Title: Bos taurus AGRN Agrin

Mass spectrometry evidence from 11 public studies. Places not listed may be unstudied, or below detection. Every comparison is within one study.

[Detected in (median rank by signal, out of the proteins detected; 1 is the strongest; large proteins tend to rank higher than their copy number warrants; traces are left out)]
* embryo | no. 110 of 1700 (1 study)
* anterior pituitary | no. 270 of 3800 (1 study)
* arcuate nucleus | no. 320 of 4300 (1 study)
* testis | no. 640 of 4400 (1 study)
* vitreous humor | no. 400 of 1200 (1 study)
* milk somatic cells | no. 620 of 1500 (1 study)
* rumen epithelium | no. 1200 of 3000 (1 study)
* kidney | no. 1900 of 5200 (1 study)

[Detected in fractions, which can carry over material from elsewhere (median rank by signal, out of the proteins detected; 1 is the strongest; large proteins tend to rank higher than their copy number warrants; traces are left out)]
* ovarian cortex, decellularized extracellular matrix | no. 260 of 1900 (1 study)
* ovarian medulla, decellularized extracellular matrix | no. 340 of 2200 (1 study)
* uterine fluid, extracellular vesicles | no. 310 of 1600 (2 studies, 220 to 400)
* oviduct, decellularized extracellular matrix | no. 440 of 2500 (1 study)

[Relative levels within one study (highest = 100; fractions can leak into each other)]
* ovarian cortex decellularized extracellular matrix 100, ovarian medulla decellularized extracellular matrix 74, oviduct decellularized extracellular matrix 52, endometrium decellularized extracellular matrix 31

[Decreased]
* blastocyst vs 8-12 cell stage [pools of 4 in vivo-developed embryos from Holstein donor cows]: 6.9x (n=4)

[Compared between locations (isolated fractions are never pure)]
* endometrium vs oviduct [Bos taurus decellularized extracellular matrix]: 1.7x lower (n=10)